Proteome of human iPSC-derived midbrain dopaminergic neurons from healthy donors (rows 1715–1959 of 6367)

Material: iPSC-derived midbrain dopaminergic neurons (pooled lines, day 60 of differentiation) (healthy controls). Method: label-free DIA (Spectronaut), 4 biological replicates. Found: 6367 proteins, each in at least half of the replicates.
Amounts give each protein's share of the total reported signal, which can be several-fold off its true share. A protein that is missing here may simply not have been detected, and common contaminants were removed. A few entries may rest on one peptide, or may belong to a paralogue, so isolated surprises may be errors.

Transmembrane 9 superfamily member 4 (TM9SF4): 98 ppm; Delta-1-pyrroline-5-carboxylate dehydrogenase, mitochondrial (ALDH4A1): 98 ppm; Procollagen galactosyltransferase 1 (COLGALT1): 97 ppm; Endoplasmic reticulum aminopeptidase 1 (ERAP1): 97 ppm; RNA-binding motif protein, X chromosome (RBMX): 97 ppm; NADH dehydrogenase [ubiquinone] 1 beta subcomplex subunit 5, mitochondrial (NDUFB5): 97 ppm; Cystatin-C (CST3): 97 ppm; Bis(5'-nucleosyl)-tetraphosphatase [asymmetrical] (NUDT2): 97 ppm; 6-pyruvoyl tetrahydrobiopterin synthase (PTS): 97 ppm; Splicing factor 3A subunit 1 (SF3A1): 97 ppm; D-aminoacyl-tRNA deacylase 1 (DTD1): 96 ppm; eIF5-mimic protein 1 (BZW2): 96 ppm; Fibrillin-2 (FBN2): 96 ppm; Active breakpoint cluster region-related protein (ABR): 96 ppm; Unconventional myosin-Ic (MYO1C): 96 ppm; Protein VAC14 homolog (VAC14): 96 ppm; Lysophospholipase-like protein 1 (LYPLAL1): 96 ppm; CCR4-NOT transcription complex subunit 3 (CNOT3): 96 ppm; Alpha-N-acetylglucosaminidase (NAGLU): 96 ppm.
Translation initiation factor eIF2B subunit gamma (EIF2B3): 96 ppm; Transmembrane emp24 domain-containing protein 1 (TMED1): 96 ppm; Small ribosomal subunit protein eS26 (RPS26): 96 ppm; U2 small nuclear ribonucleoprotein A' (SNRPA1): 96 ppm; Regulator of microtubule dynamics protein 3 (RMDN3): 95 ppm; Aspartyl/asparaginyl beta-hydroxylase (ASPH): 95 ppm; Protein O-glucosyltransferase 3 (POGLUT3): 95 ppm; Bifunctional 3'-phosphoadenosine 5'-phosphosulfate synthase 2 (PAPSS2): 95 ppm; ADP-ribosylhydrolase ARH3 (ADPRS): 95 ppm; Peptidyl-prolyl cis-trans isomerase C (PPIC): 95 ppm; U6 snRNA-associated Sm-like protein LSm4 (LSM4): 95 ppm; Omega-amidase NIT2 (NIT2): 95 ppm; WW domain-binding protein 2 (WBP2): 95 ppm; Vesicle transport through interaction with t-SNAREs homolog 1B (VTI1B): 95 ppm; Eukaryotic translation initiation factor 1A, X-chromosomal (EIF1AX): 95 ppm; BLOC-1-related complex subunit 6 (BORCS6): 95 ppm; Ras-related protein Rab-2B (RAB2B): 95 ppm; Large ribosomal subunit protein uL16 (RPL10): 95 ppm; TSC22 domain family protein 1 (TSC22D1): 95 ppm.
NADH dehydrogenase [ubiquinone] 1 alpha subcomplex subunit 10, mitochondrial (NDUFA10): 94 ppm; Alpha-endosulfine (ENSA): 94 ppm; RNA 3'-terminal phosphate cyclase (RTCA): 94 ppm; Prefoldin subunit 4 (PFDN4): 94 ppm; Mitogen-activated protein kinase 3 (MAPK3): 94 ppm; Urocortin (UCN): 94 ppm; Methyltransferase-like 26 (METTL26): 94 ppm; Vitamin K epoxide reductase complex subunit 1 (VKORC1): 94 ppm; Protein AHNAK2 (AHNAK2): 94 ppm; Tumor protein D52 (TPD52): 94 ppm; Guanine nucleotide-binding protein-like 1 (GNL1): 94 ppm; Pre-mRNA-processing-splicing factor 8 (PRPF8): 94 ppm; Isoamyl acetate-hydrolyzing esterase 1 homolog (IAH1): 93 ppm; Tetratricopeptide repeat protein 1 (TTC1): 93 ppm; Coronin-7 (CORO7): 93 ppm; Gem-associated protein 4 (GEMIN4): 93 ppm; Charged multivesicular body protein 2a (CHMP2A): 93 ppm; Di-N-acetylchitobiase (CTBS): 93 ppm; Mitochondrial import inner membrane translocase subunit TIM44 (TIMM44): 93 ppm.
Succinate--CoA ligase [GDP-forming] subunit beta, mitochondrial (SUCLG2): 93 ppm; Nestin (NES): 93 ppm; mRNA cap guanine-N(7) methyltransferase (RNMT): 93 ppm; Transmembrane protein 205 (TMEM205): 93 ppm; Serine dehydratase-like (SDSL): 93 ppm; N-alpha-acetyltransferase 15, NatA auxiliary subunit (NAA15): 93 ppm; Protein Dr1 (DR1): 93 ppm; Aggrecan core protein (ACAN): 93 ppm; CDP-diacylglycerol--inositol 3-phosphatidyltransferase (CDIPT): 92 ppm; Charged multivesicular body protein 1a (CHMP1A): 92 ppm; Carnitine O-acetyltransferase (CRAT): 92 ppm; Pecanex-like protein 4 (PCNX4): 92 ppm; U6 snRNA-associated Sm-like protein LSm2 (LSM2): 92 ppm; Transcription elongation factor A protein-like 5 (TCEAL5): 92 ppm; Nuclear protein localization protein 4 homolog (NPLOC4): 92 ppm; SEC23-interacting protein (SEC23IP): 92 ppm; Peroxisomal acyl-coenzyme A oxidase 1 (ACOX1): 92 ppm; Ras-related protein Rap-1b (RAP1B): 92 ppm; Periplakin (PPL): 92 ppm.
Serine/threonine-protein phosphatase 2A 55 kDa regulatory subunit B alpha isoform (PPP2R2A): 92 ppm; Rab GTPase-binding effector protein 1 (RABEP1): 92 ppm; Myelin protein zero-like protein 1 (MPZL1): 91 ppm; Lumican (LUM): 91 ppm; Amyloid-beta A4 precursor protein-binding family A member 1 (APBA1): 91 ppm; Vesicular glutamate transporter 2 (SLC17A6): 91 ppm; Ribosome maturation protein SBDS (SBDS): 91 ppm; Ras-related protein Rab-21 (RAB21): 91 ppm; Ras-related protein Rab-8B (RAB8B): 91 ppm; Hormonally up-regulated neu tumor-associated kinase (HUNK): 91 ppm; Annexin A7 (ANXA7): 91 ppm; Trafficking protein particle complex subunit 8 (TRAPPC8): 91 ppm; Dual specificity mitogen-activated protein kinase kinase 2 (MAP2K2): 91 ppm; Galactocerebrosidase (GALC): 90 ppm; ATP-binding cassette sub-family E member 1 (ABCE1): 90 ppm; Heterochromatin protein 1-binding protein 3 (HP1BP3): 90 ppm; Bis(monoacylglycero)phosphate synthase CLN5 (CLN5): 90 ppm; V-type proton ATPase subunit F (ATP6V1F): 90 ppm; Ephrin type-B receptor 2 (EPHB2): 90 ppm.
Alpha-1,3/1,6-mannosyltransferase ALG2 (ALG2): 90 ppm; Growth/differentiation factor 10 (GDF10): 90 ppm; V-type proton ATPase subunit d 2 (ATP6V0D2): 90 ppm; Procollagen C-endopeptidase enhancer 1 (PCOLCE): 90 ppm; Sorting nexin-30 (SNX30): 90 ppm; Complex I assembly factor ACAD9, mitochondrial (ACAD9): 90 ppm; Stomatin-like protein 2, mitochondrial (STOML2): 90 ppm; Ras GTPase-activating protein-binding protein 2 (G3BP2): 89 ppm; Signal recognition particle subunit SRP68 (SRP68): 89 ppm; Propionyl-CoA carboxylase alpha chain, mitochondrial (PCCA): 89 ppm; Histone H1.0 (H1-0): 89 ppm; Isochorismatase domain-containing protein 1 (ISOC1): 89 ppm; Oxysterol-binding protein 1 (OSBP): 89 ppm; FERM and PDZ domain-containing protein 1 (FRMPD1): 89 ppm; Secretory carrier-associated membrane protein 5 (SCAMP5): 89 ppm; V-type proton ATPase subunit G 2 (ATP6V1G2): 89 ppm; BUB3-interacting and GLEBS motif-containing protein ZNF207 (ZNF207): 89 ppm; Pyruvate carboxylase, mitochondrial (PC): 89 ppm; Serine/threonine-protein kinase MRCK beta (CDC42BPB): 89 ppm.
Chaperone Ric-8A (RIC8A): 89 ppm; Replication protein A 70 kDa DNA-binding subunit (RPA1): 89 ppm; Mannose-6-phosphate isomerase (MPI): 89 ppm; Ras-related protein Rab-39B (RAB39B): 89 ppm; HEAT repeat-containing protein 5B (HEATR5B): 89 ppm; PC4 and SFRS1-interacting protein (PSIP1): 89 ppm; DnaJ homolog subfamily C member 8 (DNAJC8): 89 ppm; COP9 signalosome complex subunit 2 (COPS2): 88 ppm; Phosphoribosyl pyrophosphate synthase-associated protein 2 (PRPSAP2): 88 ppm; Adenosine 5'-monophosphoramidase HINT2 (HINT2): 88 ppm; Inositol polyphosphate 1-phosphatase (INPP1): 88 ppm; Glycogen phosphorylase, liver form (PYGL): 88 ppm; Extended synaptotagmin-2 (ESYT2): 88 ppm; GrpE protein homolog 1, mitochondrial (GRPEL1): 88 ppm; Acyl-coenzyme A thioesterase 9, mitochondrial (ACOT9): 88 ppm; Polypeptide N-acetylgalactosaminyltransferase 2 (GALNT2): 88 ppm; Insulin-like growth factor 2 mRNA-binding protein 2 (IGF2BP2): 88 ppm; Dynamin-2 (DNM2): 88 ppm; U6 snRNA-associated Sm-like protein LSm7 (LSM7): 88 ppm.
WD repeat and FYVE domain-containing protein 1 (WDFY1): 88 ppm; Outer mitochondrial transmembrane helix translocase (ATAD1): 87 ppm; Phosphatidylinositol 5-phosphate 4-kinase type-2 beta (PIP4K2B): 87 ppm; Laminin subunit gamma-1 (LAMC1): 87 ppm; U4/U6 small nuclear ribonucleoprotein Prp4 (PRPF4): 87 ppm; Transferrin receptor protein 1 (TFRC): 87 ppm; U5 small nuclear ribonucleoprotein 200 kDa helicase (SNRNP200): 87 ppm; ATP-dependent Clp protease proteolytic subunit, mitochondrial (CLPP): 87 ppm; Small ubiquitin-related modifier 2 (SUMO2): 87 ppm; Translin-associated protein X (TSNAX): 87 ppm; Oligoribonuclease, mitochondrial (REXO2): 87 ppm; Synaptic vesicle glycoprotein 2B (SV2B): 87 ppm; Dehydrogenase/reductase SDR family member 6 (BDH2): 87 ppm; Apolipoprotein E (APOE): 86 ppm; NADH dehydrogenase [ubiquinone] iron-sulfur protein 7, mitochondrial (NDUFS7): 86 ppm; Splicing factor U2AF 35 kDa subunit (U2AF1): 86 ppm; ELAV-like protein 3 (ELAVL3): 86 ppm; Prostaglandin F2 receptor negative regulator (PTGFRN): 86 ppm; ELAV-like protein 2 (ELAVL2): 86 ppm.
ARF GTPase-activating protein GIT1 (GIT1): 86 ppm; Double-strand-break repair protein rad21 homolog (RAD21): 86 ppm; Protein phosphatase 1G (PPM1G): 86 ppm; Exportin-T (XPOT): 86 ppm; Proteasomal ubiquitin receptor ADRM1 (ADRM1): 86 ppm; CTP synthase 1 (CTPS1): 86 ppm; Coatomer subunit gamma-2 (COPG2): 85 ppm; Gephyrin (GPHN): 85 ppm; Retinaldehyde dehydrogenase 3 (ALDH1A3): 85 ppm; Importin-9 (IPO9): 85 ppm; DnaJ homolog subfamily C member 5 (DNAJC5): 85 ppm; Lactadherin (MFGE8): 85 ppm; Inositol polyphosphate-4-phosphatase type I A (INPP4A): 85 ppm; Alpha- and gamma-adaptin-binding protein p34 (AAGAB): 85 ppm; Neuropilin-2 (NRP2): 85 ppm; MTOR-associated protein MEAK7 (MEAK7): 85 ppm; Huntingtin-interacting protein K (HYPK): 85 ppm; RNA-binding protein 14 (RBM14): 85 ppm; Guanine nucleotide-binding protein subunit beta-4 (GNB4): 84 ppm.
Nuclear mitotic apparatus protein 1 (NUMA1): 84 ppm; DDB1- and CUL4-associated factor 7 (DCAF7): 84 ppm; Multifunctional procollagen lysine hydroxylase and glycosyltransferase LH3 (PLOD3): 84 ppm; Ubiquitin carboxyl-terminal hydrolase isozyme L5 (UCHL5): 84 ppm; Iduronate 2-sulfatase (IDS): 84 ppm; Tyrosine-protein phosphatase non-receptor type 1 (PTPN1): 84 ppm; LEM domain-containing protein 2 (LEMD2): 84 ppm; Serine/threonine-protein phosphatase PP1-gamma catalytic subunit (PPP1CC): 84 ppm; Dual specificity protein phosphatase 3 (DUSP3): 84 ppm; Transcription and mRNA export factor ENY2 (ENY2): 84 ppm; Short coiled-coil protein (SCOC): 84 ppm; ER membrane protein complex subunit 1 (EMC1): 83 ppm; Ras-related protein Ral-B (RALB): 83 ppm; Phospholipase A-2-activating protein (PLAA): 83 ppm; AP2-associated protein kinase 1 (AAK1): 83 ppm; Adipose-secreted signaling protein (ADISSP): 83 ppm; Aldehyde dehydrogenase 1A1 (ALDH1A1): 83 ppm; Extended synaptotagmin-1 (ESYT1): 83 ppm; Calcium/calmodulin-dependent protein kinase type II subunit beta (CAMK2B): 83 ppm.
Peroxidasin homolog (PXDN): 83 ppm; Integrin alpha-V (ITGAV): 83 ppm; Synaptotagmin-5 (SYT5): 83 ppm; Ena/VASP-like protein (EVL): 83 ppm; Fructose-bisphosphate aldolase B (ALDOB): 83 ppm; Intraflagellar transport protein 27 homolog (IFT27): 83 ppm; Regulator of microtubule dynamics protein 1 (RMDN1): 83 ppm; Cyclin-dependent kinase 5 (CDK5): 83 ppm; Anamorsin (CIAPIN1): 83 ppm; Putative RNA-binding protein Luc7-like 2 (LUC7L2): 83 ppm; Abl interactor 1 (ABI1): 83 ppm; Na(+)/H(+) exchange regulatory cofactor NHE-RF1 (NHERF1): 82 ppm; Purine nucleoside phosphorylase (PNP): 82 ppm; Lysosomal acid lipase/cholesteryl ester hydrolase (LIPA): 82 ppm; Keratin, type II cytoskeletal 7 (KRT7): 82 ppm; Plasma membrane ascorbate-dependent reductase CYBRD1 (CYBRD1): 82 ppm; Cell adhesion molecule 4 (CADM4): 82 ppm; Putative protein-lysine deacylase ABHD14B (ABHD14B): 82 ppm; Deoxyribonuclease-2-alpha (DNASE2): 82 ppm.
Nectin-2 (NECTIN2): 82 ppm; BOS complex subunit NCLN (NCLN): 82 ppm; Sorting nexin-5 (SNX5): 82 ppm; Ras-related C3 botulinum toxin substrate 3 (RAC3): 82 ppm; Large ribosomal subunit protein eL24 (RPL24): 82 ppm; Phospholipid hydroperoxide glutathione peroxidase GPX4 (GPX4): 82 ppm; Leucine-rich repeat-containing protein 57 (LRRC57): 82 ppm; Annexin A11 (ANXA11): 81 ppm; Glutathione synthetase (GSS): 81 ppm; Ubiquitin-protein ligase E3A (UBE3A): 81 ppm; Very-long-chain enoyl-CoA reductase (TECR): 81 ppm; 3-ketoacyl-CoA thiolase, peroxisomal (ACAA1): 81 ppm; Casein kinase II subunit alpha (CSNK2A1): 81 ppm; Ubiquitin carboxyl-terminal hydrolase 9X (USP9X): 81 ppm; Pyruvate dehydrogenase protein X component, mitochondrial (PDHX): 81 ppm; PEST proteolytic signal-containing nuclear protein (PCNP): 81 ppm; NADH dehydrogenase [ubiquinone] 1 beta subcomplex subunit 3 (NDUFB3): 81 ppm; GPI-anchor transamidase (PIGK): 81 ppm; Golgin subfamily A member 2 (GOLGA2): 81 ppm.
DNA mismatch repair protein Msh2 (MSH2): 81 ppm; Nucleosome assembly protein 1-like 5 (NAP1L5): 81 ppm; Glycogen synthase kinase-3 alpha (GSK3A): 81 ppm; DnaJ homolog subfamily B member 1 (DNAJB1): 81 ppm; Centrosomal protein of 170 kDa (CEP170): 81 ppm; Migration and invasion enhancer 1 (MIEN1): 81 ppm; Proteasome activator complex subunit 3 (PSME3): 80 ppm; Kelch repeat and BTB domain-containing protein 11 (KBTBD11): 80 ppm; Glycine amidinotransferase, mitochondrial (GATM): 80 ppm; Serine palmitoyltransferase 1 (SPTLC1): 80 ppm; Neutral amino acid transporter A (SLC1A4): 80 ppm; RB1-inducible coiled-coil protein 1 (RB1CC1): 80 ppm; GDH/6PGL endoplasmic bifunctional protein (H6PD): 80 ppm; Protein NDRG3 (NDRG3): 80 ppm; Lysophospholipid acyltransferase 5 (LPCAT3): 80 ppm; SH3 domain-binding glutamic acid-rich-like protein 2 (SH3BGRL2): 80 ppm; Quinone oxidoreductase PIG3 (TP53I3): 80 ppm.